# Polar metabolites in leaves of mock-sprayed Brassica nigra plants

Leaves were collected from 4-week-old black mustard (Brassica nigra) plants grown in a greenhouse that had been sprayed with water only and kept free of caterpillars. Frozen leaf tissue was extracted in chloroform, methanol and water, and the polar fraction was chemically derivatized so that sugars, organic acids and amino acids could be measured by gas chromatography with time-of-flight mass spectrometry.

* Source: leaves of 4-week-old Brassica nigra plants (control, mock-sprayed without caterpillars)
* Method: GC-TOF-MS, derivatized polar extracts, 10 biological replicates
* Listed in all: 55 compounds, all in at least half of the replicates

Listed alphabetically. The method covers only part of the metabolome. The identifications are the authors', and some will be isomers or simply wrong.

name	seen in
Aconitic acid	10/10
Allothreonine	10/10
Arabinose	10/10
Ascorbic acid	10/10
Asparagine	10/10
Citric acid	10/10
Dehydroascorbic acid	10/10
Fructose	10/10
Fumaric acid	10/10
Galactose	10/10
Galacturonic acid	10/10
Glucaric acid	10/10
Gluconic acid	10/10
Glucose	10/10
Glucose 6-phosphate	10/10
Glucuronolactone	10/10
Glutamic acid	10/10
Glutamine	10/10
Glyceric acid	10/10
Glycine	10/10
Isocitric acid	10/10
Leucine	7/10
Linoleic acid	10/10
Linolenic acid	10/10
Lyxose	10/10
Maleic acid	10/10
Malic acid	10/10
Maltotriose	10/10
Mannitol	10/10
Mannose	10/10
Palmitic acid	10/10
Phenylalanine	10/10
Phosphate	10/10
Proline	10/10
Raffinose	10/10
Rhamnose	10/10
Ribitol	10/10
Ribose	10/10
scyllo-Inositol	10/10
Serine	10/10
Sinapic acid	10/10
Sorbitol	10/10
Sorbitol 6-phosphate	10/10
Sorbose	10/10
Stearic acid	10/10
Succinic acid	10/10
Sucrose	7/10
Threonine	10/10
Tryptophan	10/10
Urea	10/10
Uridine	10/10
Valine	10/10
Xylitol	10/10
Xylose	10/10
Xylulose	10/10

The panel covers central carbon metabolism: soluble sugars and sugar alcohols, the TCA-cycle acids citrate, isocitrate, succinate, fumarate and malate, and common amino acids. Glucosinolates and most phenylpropanoids, the main defence compounds of mustards, cannot be measured with this gas chromatography method.